**Zea mays ZEAMMB73_Zm00001d049239 (Adenosylhomocysteinase) [A0A1D6PTE3]**

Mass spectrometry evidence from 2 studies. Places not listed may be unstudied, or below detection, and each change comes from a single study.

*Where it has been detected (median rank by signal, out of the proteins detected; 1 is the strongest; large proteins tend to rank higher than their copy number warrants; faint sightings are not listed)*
* embryo | no. 530 of 1700 (1 study)
* leaf (Zea mays with Bipolaris maydis) | no. 400 of 680 (1 study)
* callus | no. 590 of 1400 (1 study)

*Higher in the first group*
* callus induced in culture from mature zygotic embryos of maize Tuxpeño VS-535 vs mature zygotic embryos of maize Tuxpeño VS-535 | callus induced from mature embryo (one month) vs mature embryo | 2.9x (n=3)

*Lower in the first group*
* mature zygotic embryos of maize Tuxpeño VS-535 vs immature zygotic embryos of maize Tuxpeño VS-535 | mature embryo vs immature embryo | 2.2x (n=3)